**Clostridioides difficile CD630_25470 – Glycoside hydrolase 123 catalytic domain-containing protein**

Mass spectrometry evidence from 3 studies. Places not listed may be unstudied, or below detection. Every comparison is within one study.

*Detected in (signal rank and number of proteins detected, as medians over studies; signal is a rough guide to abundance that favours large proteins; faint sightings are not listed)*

* cultured cells: #680 of 1700 (2 studies, 500 to 860)
* cultured cells (Clostridioides difficile with Agathobacter rectalis): #780 of 1700 (1 study)

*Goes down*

* spores of Clostridioides difficile 630 vs vegetative cells of Clostridioides difficile 630 grown in culture | spores vs vegetative cells | 1.8× (n=3)